Title: BP3667 – GntR family regulatory proteins in Bordetella pertussis

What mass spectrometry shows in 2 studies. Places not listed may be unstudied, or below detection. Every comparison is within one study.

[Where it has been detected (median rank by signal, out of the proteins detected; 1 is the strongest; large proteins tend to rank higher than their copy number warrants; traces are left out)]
* cultured cells	rank 1200 of 2300 (1 study)

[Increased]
* hfq deletion vs wild type, both in iron-replete medium — Bordetella pertussis Tohama I cultured in Steiner-Scholte medium — quantified only in hfq mutant iron-replete (n=4)
* hfq deletion vs wild type, both in iron-depleted medium — Bordetella pertussis Tohama I cultured in Steiner-Scholte medium — quantified only in hfq mutant iron-depleted (n=4)